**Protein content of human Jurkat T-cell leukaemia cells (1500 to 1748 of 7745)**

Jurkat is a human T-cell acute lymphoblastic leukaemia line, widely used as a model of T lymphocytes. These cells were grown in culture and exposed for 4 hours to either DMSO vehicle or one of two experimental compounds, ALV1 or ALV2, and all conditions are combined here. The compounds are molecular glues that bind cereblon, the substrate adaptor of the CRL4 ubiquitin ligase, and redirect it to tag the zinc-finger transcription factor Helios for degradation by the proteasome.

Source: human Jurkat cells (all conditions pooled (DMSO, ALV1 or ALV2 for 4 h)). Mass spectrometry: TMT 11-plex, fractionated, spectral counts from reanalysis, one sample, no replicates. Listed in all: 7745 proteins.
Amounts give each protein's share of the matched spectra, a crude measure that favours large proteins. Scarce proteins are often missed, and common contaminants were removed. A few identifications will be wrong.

1500. EXOC1 (Exocyst complex component 1) [Q9NV70]  0.017%
1501. CERT1 (Ceramide transfer protein) [Q9Y5P4]  0.017%
1502. EIF2B3 (Translation initiation factor eIF2B subunit gamma) [Q9NR50]  0.017%
1503. GMFG (Glia maturation factor gamma) [O60234]  0.017%
1504. RALGAPA1 (Ral GTPase-activating protein subunit alpha-1) [Q6GYQ0]  0.017%
1505. LETM1 (Mitochondrial proton/calcium exchanger protein) [O95202]  0.017%
1506. UGP2 (UTP--glucose-1-phosphate uridylyltransferase) [Q16851]  0.017%
1507. WRNIP1 (ATPase WRNIP1) [Q96S55]  0.017%
1508. SNX5 (Sorting nexin-5) [Q9Y5X3]  0.017%
1509. TBC1D9B (TBC1 domain family member 9B) [Q66K14]  0.017%
1510. GTF3C5 (General transcription factor 3C polypeptide 5) [Q9Y5Q8]  0.017%
1511. NBN (Nibrin) [O60934]  0.017%
1512. WDR75 (WD repeat-containing protein 75) [Q8IWA0]  0.017%
1513. ZNF106 (Zinc finger protein 106) [Q9H2Y7]  0.017%
1514. TTF1 (Transcription termination factor 1) [Q15361]  0.017%
1515. DLD (Dihydrolipoyl dehydrogenase, mitochondrial) [P09622]  0.017%
1516. CHD6 (Chromodomain-helicase-DNA-binding protein 6) [Q8TD26]  0.017%
1517. KIF20A (Kinesin-like protein KIF20A) [O95235]  0.017%
1518. EIF3K (Eukaryotic translation initiation factor 3 subunit K) [Q9UBQ5]  0.017%
1519. NXF1 (Nuclear RNA export factor 1) [Q9UBU9]  0.017%
1520. EBNA1BP2 (Probable rRNA-processing protein EBP2) [Q99848]  0.017%
1521. ATL3 (Atlastin-3) [Q6DD88]  0.017%
1522. EED (Polycomb protein EED) [O75530]  0.017%
1523. ESF1 (ESF1 homolog) [Q9H501]  0.017%
1524. NFXL1 (NF-X1-type zinc finger protein NFXL1) [Q6ZNB6]  0.017%
1525. NOL11 (Nucleolar protein 11) [Q9H8H0]  0.017%
1526. PRKD2 (Serine/threonine-protein kinase D2) [Q9BZL6]  0.017%
1527. RPL24 (Large ribosomal subunit protein eL24) [P83731]  0.017%
1528. FAM120B (Constitutive coactivator of peroxisome proliferator-activated receptor gamma) [Q96EK7]  0.017%
1529. UFD1 (Ubiquitin recognition factor in ER-associated degradation protein 1) [Q92890]  0.017%
1530. BRAT1 (Integrator complex assembly factor BRAT1) [Q6PJG6]  0.017%
1531. RFC4 (Replication factor C subunit 4) [P35249]  0.017%
1532. METAP1 (Methionine aminopeptidase 1) [P53582]  0.017%
1533. NAP1L4 (Nucleosome assembly protein 1-like 4) [Q99733]  0.017%
1534. PPIL2 (RING-type E3 ubiquitin-protein ligase PPIL2) [Q13356]  0.017%
1535. WDR43 (WD repeat-containing protein 43) [Q15061]  0.017%
1536. RANBP9 (Ran-binding protein 9) [Q96S59]  0.017%
1537. POLR1B (DNA-directed RNA polymerase I subunit RPA2) [Q9H9Y6]  0.017%
1538. CASP2 (Caspase-2) [P42575]  0.017%
1539. MAPK14 (Mitogen-activated protein kinase 14) [Q16539]  0.017%
1540. GNPDA1 (Glucosamine-6-phosphate deaminase 1) [P46926]  0.017%
1541. SHMT1 (Serine hydroxymethyltransferase, cytosolic) [P34896]  0.017%
1542. BCAT1 (Branched-chain-amino-acid aminotransferase, cytosolic) [P54687]  0.017%
1543. IMPA1 (Inositol monophosphatase 1) [P29218]  0.017%
1544. SEC24B (Protein transport protein Sec24B) [O95487]  0.017%
1545. RHOA (Transforming protein RhoA) [P61586]  0.017%
1546. KMT2C (Histone-lysine N-methyltransferase 2C) [Q8NEZ4]  0.017%
1547. SRSF6 (Serine/arginine-rich splicing factor 6) [Q13247]  0.017%
1548. DIS3L2 (DIS3-like exonuclease 2) [Q8IYB7]  0.017%
1549. PPP2R1B (Serine/threonine-protein phosphatase 2A 65 kDa regulatory subunit A beta isoform) [P30154]  0.017%
1550. RPL11 (Large ribosomal subunit protein uL5) [P62913]  0.017%
1551. PARD3 (Partitioning defective 3 homolog) [Q8TEW0]  0.017%
1552. NSD1 (Histone-lysine N-methyltransferase, H3 lysine-36 specific) [Q96L73]  0.017%
1553. DDX20 (Probable ATP-dependent RNA helicase DDX20) [Q9UHI6]  0.017%
1554. PIK3R4 (Phosphoinositide 3-kinase regulatory subunit 4) [Q99570]  0.017%
1555. UQCRC1 (Cytochrome b-c1 complex subunit 1, mitochondrial) [P31930]  0.017%
1556. VPS36 (Vacuolar protein-sorting-associated protein 36) [Q86VN1]  0.017%
1557. ADD1 (Alpha-adducin) [P35611]  0.017%
1558. ARHGAP25 (Rho GTPase-activating protein 25) [P42331]  0.017%
1559. WDR26 (WD repeat-containing protein 26) [Q9H7D7]  0.017%
1560. TAOK3 (Serine/threonine-protein kinase TAO3) [Q9H2K8]  0.017%
1561. CHMP4B (Charged multivesicular body protein 4b) [Q9H444]  0.017%
1562. MORC3 (MORC family CW-type zinc finger protein 3) [Q14149]  0.017%
1563. PATL1 (Protein PAT1 homolog 1) [Q86TB9]  0.017%
1564. KANSL1 (KAT8 regulatory NSL complex subunit 1) [Q7Z3B3]  0.017%
1565. GEMIN4 (Gem-associated protein 4) [P57678]  0.017%
1566. RNMT (mRNA cap guanine-N(7) methyltransferase) [O43148]  0.017%
1567. TBCE (Tubulin-specific chaperone E) [Q15813]  0.017%
1568. SNU13 (NHP2-like protein 1) [P55769]  0.017%
1569. TNRC6C (Trinucleotide repeat-containing gene 6C protein) [Q9HCJ0]  0.017%
1570. MEPCE (7SK snRNA methylphosphate capping enzyme) [Q7L2J0]  0.017%
1571. VTA1 (Vacuolar protein sorting-associated protein VTA1 homolog) [Q9NP79]  0.017%
1572. HLA-A (HLA class I histocompatibility antigen, A alpha chain) [P04439]  0.017%
1573. PSMD5 (26S proteasome non-ATPase regulatory subunit 5) [Q16401]  0.017%
1574. GTPBP4 (GTP-binding protein 4) [Q9BZE4]  0.017%
1575. DUS3L (tRNA-dihydrouridine(47) synthase [NAD(P)(+)]-like) [Q96G46]  0.017%
1576. ZFYVE16 (Zinc finger FYVE domain-containing protein 16) [Q7Z3T8]  0.017%
1577. RAB3GAP1 (Rab3 GTPase-activating protein catalytic subunit) [Q15042]  0.017%
1578. KCNAB2 (Voltage-gated potassium channel subunit beta-2) [Q13303]  0.017%
1579. NCAPG2 (Condensin-2 complex subunit G2) [Q86XI2]  0.017%
1580. BLVRA (Biliverdin reductase A) [P53004]  0.017%
1581. RNF214 (RING finger protein 214) [Q8ND24]  0.017%
1582. PTPN2 (Tyrosine-protein phosphatase non-receptor type 2) [P17706]  0.017%
1583. TTI1 (TELO2-interacting protein 1 homolog) [O43156]  0.017%
1584. RFC3 (Replication factor C subunit 3) [P40938]  0.017%
1585. EXOC3 (Exocyst complex component 3) [O60645]  0.017%
1586. GSTM1 (Glutathione S-transferase Mu 1) [P09488]  0.017%
1587. LIG4 (DNA ligase 4) [P49917]  0.017%
1588. HIRA (Protein HIRA) [P54198]  0.017%
1589. EMC1 (ER membrane protein complex subunit 1) [Q8N766]  0.017%
1590. ASH2L (Set1/Ash2 histone methyltransferase complex subunit ASH2) [Q9UBL3]  0.017%
1591. CTDP1 (RNA polymerase II subunit A C-terminal domain phosphatase) [Q9Y5B0]  0.017%
1592. ELP2 (Elongator complex protein 2) [Q6IA86]  0.017%
1593. CORO1C (Coronin-1C) [Q9ULV4]  0.017%
1594. ACADM (Medium-chain specific acyl-CoA dehydrogenase, mitochondrial) [P11310]  0.017%
1595. NELFE (Negative elongation factor E) [P18615]  0.017%
1596. LRRC40 (Leucine-rich repeat-containing protein 40) [Q9H9A6]  0.017%
1597. FTO (Alpha-ketoglutarate-dependent dioxygenase FTO) [Q9C0B1]  0.017%
1598. PRDX5 (Peroxiredoxin-5, mitochondrial) [P30044]  0.017%
1599. DCK (Deoxycytidine kinase) [P27707]  0.017%
1600. TNRC6A (Trinucleotide repeat-containing gene 6A protein) [Q8NDV7]  0.017%
1601. ANKRD28 (Serine/threonine-protein phosphatase 6 regulatory ankyrin repeat subunit A) [O15084]  0.017%
1602. CUL5 (Cullin-5) [Q93034]  0.017%
1603. GRB2 (Growth factor receptor-bound protein 2) [P62993]  0.017%
1604. ANLN (Anillin) [Q9NQW6]  0.017%
1605. MAD1L1 (Mitotic spindle assembly checkpoint protein MAD1) [Q9Y6D9]  0.017%
1606. THUMPD1 (THUMP domain-containing protein 1) [Q9NXG2]  0.017%
1607. BUB1 (Mitotic checkpoint serine/threonine-protein kinase BUB1) [O43683]  0.017%
1608. CIAPIN1 (Anamorsin) [Q6FI81]  0.017%
1609. STIM1 (Stromal interaction molecule 1) [Q13586]  0.017%
1610. CGN (Cingulin) [Q9P2M7]  0.017%
1611. LUC7L3 (Luc7-like protein 3) [O95232]  0.017%
1612. PSME4 (Proteasome activator complex subunit 4) [Q14997]  0.017%
1613. SEC22B (Vesicle-trafficking protein SEC22b) [O75396]  0.017%
1614. LPP (Lipoma-preferred partner) [Q93052]  0.017%
1615. UCHL5 (Ubiquitin carboxyl-terminal hydrolase isozyme L5) [Q9Y5K5]  0.017%
1616. MCMBP (Mini-chromosome maintenance complex-binding protein) [Q9BTE3]  0.017%
1617. POR (NADPH--cytochrome P450 reductase) [P16435]  0.017%
1618. HDAC4 (Histone deacetylase 4) [P56524]  0.017%
1619. FAF1 (FAS-associated factor 1) [Q9UNN5]  0.017%
1620. ZC3H4 (Zinc finger CCCH domain-containing protein 4) [Q9UPT8]  0.017%
1621. RNASEH2A (Ribonuclease H2 subunit A) [O75792]  0.017%
1622. ARID4B (AT-rich interactive domain-containing protein 4B) [Q4LE39]  0.017%
1623. OSBPL3 (Oxysterol-binding protein-related protein 3) [Q9H4L5]  0.017%
1624. UCHL3 (Ubiquitin carboxyl-terminal hydrolase isozyme L3) [P15374]  0.017%
1625. TUT4 (Terminal uridylyltransferase 4) [Q5TAX3]  0.017%
1626. TRMT2A (tRNA (uracil-5-)-methyltransferase homolog A) [Q8IZ69]  0.017%
1627. NFRKB (Nuclear factor related to kappa-B-binding protein) [Q6P4R8]  0.017%
1628. NOC4L (Nucleolar complex protein 4 homolog) [Q9BVI4]  0.016%
1629. BMS1 (Ribosome biogenesis protein BMS1 homolog) [Q14692]  0.016%
1630. ERCC5 (DNA excision repair protein ERCC-5) [P28715]  0.016%
1631. PPM1A (Protein phosphatase 1A) [P35813]  0.016%
1632. JPT2 (Jupiter microtubule associated homolog 2) [Q9H910]  0.016%
1633. KYAT3 (Kynurenine--oxoglutarate transaminase 3) [Q6YP21]  0.016%
1634. PECAM1 (Platelet endothelial cell adhesion molecule) [P16284]  0.016%
1635. VPS39 (Vam6/Vps39-like protein) [Q96JC1]  0.016%
1636. DOP1B (Protein DOP1B) [Q9Y3R5]  0.016%
1637. RIGI (Antiviral innate immune response receptor RIG-I) [O95786]  0.016%
1638. UTP14A (U3 small nucleolar RNA-associated protein 14 homolog A) [Q9BVJ6]  0.016%
1639. OGFOD1 (Prolyl 3-hydroxylase OGFOD1) [Q8N543]  0.016%
1640. PALD1 (Paladin) [Q9ULE6]  0.016%
1641. HOOK3 (Protein Hook homolog 3) [Q86VS8]  0.016%
1642. BRD1 (Bromodomain-containing protein 1) [O95696]  0.016%
1643. ARHGAP30 (Rho GTPase-activating protein 30) [Q7Z6I6]  0.016%
1644. MICAL1 ([F-actin]-monooxygenase MICAL1) [Q8TDZ2]  0.016%
1645. GTF2F1 (General transcription factor IIF subunit 1) [P35269]  0.016%
1646. MFAP1 (Microfibrillar-associated protein 1) [P55081]  0.016%
1647. DNMBP (Dynamin-binding protein) [Q6XZF7]  0.016%
1648. MAP2K1 (Dual specificity mitogen-activated protein kinase kinase 1) [Q02750]  0.016%
1649. USP19 (Ubiquitin carboxyl-terminal hydrolase 19) [O94966]  0.016%
1650. NLN (Neurolysin, mitochondrial) [Q9BYT8]  0.016%
1651. THUMPD3 (tRNA (guanine(6)-N(2))-methyltransferase THUMP3) [Q9BV44]  0.016%
1652. LEF1 (Lymphoid enhancer-binding factor 1) [Q9UJU2]  0.016%
1653. GABPA (GA-binding protein alpha chain) [Q06546]  0.016%
1654. STK10 (Serine/threonine-protein kinase 10) [O94804]  0.016%
1655. IRF2BP2 (Interferon regulatory factor 2-binding protein 2) [Q7Z5L9]  0.016%
1656. WDR76 (WD repeat-containing protein 76) [Q9H967]  0.016%
1657. SYNJ1 (Synaptojanin-1) [O43426]  0.016%
1658. BCOR (BCL-6 corepressor) [Q6W2J9]  0.016%
1659. GPS1 (COP9 signalosome complex subunit 1) [Q13098]  0.016%
1660. NAA25 (N-alpha-acetyltransferase 25, NatB auxiliary subunit) [Q14CX7]  0.016%
1661. INTS4 (Integrator complex subunit 4) [Q96HW7]  0.016%
1662. GNL3L (Guanine nucleotide-binding protein-like 3-like protein) [Q9NVN8]  0.016%
1663. PMS2 (Mismatch repair endonuclease PMS2) [P54278]  0.016%
1664. BAZ2A (Bromodomain adjacent to zinc finger domain protein 2A) [Q9UIF9]  0.016%
1665. NCK1 (SH2/SH3 adapter protein NCK1) [P16333]  0.016%
1666. GLE1 (mRNA export factor GLE1) [Q53GS7]  0.016%
1667. EIF4H (Eukaryotic translation initiation factor 4H) [Q15056]  0.016%
1668. OPA1 (Dynamin-like GTPase OPA1, mitochondrial) [O60313]  0.016%
1669. GNPAT (Dihydroxyacetone phosphate acyltransferase) [O15228]  0.016%
1670. GNL2 (Nucleolar GTP-binding protein 2) [Q13823]  0.016%
1671. NAPG (Gamma-soluble NSF attachment protein) [Q99747]  0.016%
1672. SETD1A (Histone-lysine N-methyltransferase SETD1A) [O15047]  0.016%
1673. NT5DC1 (5'-nucleotidase domain-containing protein 1) [Q5TFE4]  0.016%
1674. RIC8A (Chaperone Ric-8A) [Q9NPQ8]  0.016%
1675. SNRPF (Small nuclear ribonucleoprotein F) [P62306]  0.016%
1676. AKAP11 (A-kinase anchor protein 11) [Q9UKA4]  0.016%
1677. TWF2 (Twinfilin-2) [Q6IBS0]  0.016%
1678. PHKB (Phosphorylase b kinase regulatory subunit beta) [Q93100]  0.016%
1679. PSD4 (PH and SEC7 domain-containing protein 4) [Q8NDX1]  0.016%
1680. CNOT10 (CCR4-NOT transcription complex subunit 10) [Q9H9A5]  0.016%
1681. CHUK (Inhibitor of nuclear factor kappa-B kinase subunit alpha) [O15111]  0.016%
1682. GBE1 (1,4-alpha-glucan-branching enzyme) [Q04446]  0.016%
1683. PSMB5 (Proteasome subunit beta type-5) [P28074]  0.016%
1684. WDR6 (tRNA (34-2'-O)-methyltransferase regulator WDR6) [Q9NNW5]  0.016%
1685. KIDINS220 (Kinase D-interacting substrate of 220 kDa) [Q9ULH0]  0.016%
1686. EHBP1 (EH domain-binding protein 1) [Q8NDI1]  0.016%
1687. NOC2L (Nucleolar complex protein 2 homolog) [Q9Y3T9]  0.016%
1688. RICTOR (Rapamycin-insensitive companion of mTOR) [Q6R327]  0.016%
1689. SARNP (SAP domain-containing ribonucleoprotein) [P82979]  0.016%
1690. ZC3H13 (Zinc finger CCCH domain-containing protein 13) [Q5T200]  0.016%
1691. NVL (Nuclear valosin-containing protein-like) [O15381]  0.016%
1692. AP1M1 (AP-1 complex subunit mu-1) [Q9BXS5]  0.016%
1693. DRG2 (Developmentally-regulated GTP-binding protein 2) [P55039]  0.016%
1694. PIK3CA (Phosphatidylinositol 4,5-bisphosphate 3-kinase catalytic subunit alpha isoform) [P42336]  0.016%
1695. TLN2 (Talin-2) [Q9Y4G6]  0.016%
1696. CMAS (N-acylneuraminate cytidylyltransferase) [Q8NFW8]  0.016%
1697. CWF19L1 (CWF19-like protein 1) [Q69YN2]  0.016%
1698. GFM1 (Elongation factor G, mitochondrial) [Q96RP9]  0.016%
1699. SMAP (Small acidic protein) [O00193]  0.016%
1700. ANP32B (Acidic leucine-rich nuclear phosphoprotein 32 family member B) [Q92688]  0.016%
1701. POLR3B (DNA-directed RNA polymerase III subunit RPC2) [Q9NW08]  0.016%
1702. UTP15 (U3 small nucleolar RNA-associated protein 15 homolog) [Q8TED0]  0.016%
1703. TRIM33 (E3 ubiquitin-protein ligase TRIM33) [Q9UPN9]  0.016%
1704. COTL1 (Coactosin-like protein) [Q14019]  0.016%
1705. AMPD2 (AMP deaminase 2) [Q01433]  0.016%
1706. POLDIP3 (Polymerase delta-interacting protein 3) [Q9BY77]  0.016%
1707. TBC1D2B (TBC1 domain family member 2B) [Q9UPU7]  0.016%
1708. TTK (Dual specificity protein kinase TTK) [P33981]  0.016%
1709. ERP29 (Endoplasmic reticulum resident protein 29) [P30040]  0.016%
1710. ATP13A1 (Endoplasmic reticulum transmembrane helix translocase) [Q9HD20]  0.016%
1711. SNRPA1 (U2 small nuclear ribonucleoprotein A') [P09661]  0.016%
1712. RPL19 (Large ribosomal subunit protein eL19) [P84098]  0.016%
1713. SKIC8 (Superkiller complex protein 8) [Q9GZS3]  0.016%
1714. APIP (Methylthioribulose-1-phosphate dehydratase) [Q96GX9]  0.016%
1715. STXBP2 (Syntaxin-binding protein 2) [Q15833]  0.016%
1716. GLS (Glutaminase kidney isoform, mitochondrial) [O94925]  0.016%
1717. THEMIS (Protein THEMIS) [Q8N1K5]  0.016%
1718. EEFSEC (Selenocysteine-specific elongation factor) [P57772]  0.016%
1719. GOLGA5 (Golgin subfamily A member 5) [Q8TBA6]  0.016%
1720. IKZF1 (DNA-binding protein Ikaros) [Q13422]  0.016%
1721. BPNT1 (3'(2'),5'-bisphosphate nucleotidase 1) [O95861]  0.016%
1722. RSBN1L (Lysine-specific demethylase RSBN1L) [Q6PCB5]  0.016%
1723. SETD3 (Actin-histidine N-methyltransferase) [Q86TU7]  0.016%
1724. MPP1 (55 kDa erythrocyte membrane protein) [Q00013]  0.016%
1725. EML4 (Echinoderm microtubule-associated protein-like 4) [Q9HC35]  0.016%
1726. CPNE3 (Copine-3) [O75131]  0.016%
1727. COPS5 (COP9 signalosome complex subunit 5) [Q92905]  0.016%
1728. DHX33 (ATP-dependent RNA helicase DHX33) [Q9H6R0]  0.016%
1729. JAK1 (Tyrosine-protein kinase JAK1) [P23458]  0.016%
1730. DCAF13 (DDB1- and CUL4-associated factor 13) [Q9NV06]  0.016%
1731. TBL2 (Transducin beta-like protein 2) [Q9Y4P3]  0.016%
1732. PHKA2 (Phosphorylase b kinase regulatory subunit alpha, liver isoform) [P46019]  0.016%
1733. FYCO1 (FYVE and coiled-coil domain-containing protein 1) [Q9BQS8]  0.016%
1734. SRSF3 (Serine/arginine-rich splicing factor 3) [P84103]  0.016%
1735. PABPN1 (Polyadenylate-binding protein 2) [Q86U42]  0.016%
1736. SCYL2 (SCY1-like protein 2) [Q6P3W7]  0.016%
1737. LARP4 (La-related protein 4) [Q71RC2]  0.016%
1738. EZH2 (Histone-lysine N-methyltransferase EZH2) [Q15910]  0.016%
1739. DTX3L (E3 ubiquitin-protein ligase DTX3L) [Q8TDB6]  0.016%
1740. ARFGAP2 (ADP-ribosylation factor GTPase-activating protein 2) [Q8N6H7]  0.016%
1741. RPL22 (Large ribosomal subunit protein eL22) [P35268]  0.016%
1742. BRIP1 (Fanconi anemia group J protein) [Q9BX63]  0.016%
1743. MYEF2 (Myelin expression factor 2) [Q9P2K5]  0.016%
1744. ACAP2 (Arf-GAP with coiled-coil, ANK repeat and PH domain-containing protein 2) [Q15057]  0.016%
1745. NEK1 (Serine/threonine-protein kinase Nek1) [Q96PY6]  0.016%
1746. KPNA6 (Importin subunit alpha-7) [O60684]  0.016%
1747. PAF1 (RNA polymerase II-associated factor 1 homolog) [Q8N7H5]  0.016%
1748. RPS27 (Small ribosomal subunit protein eS27) [P42677]  0.016%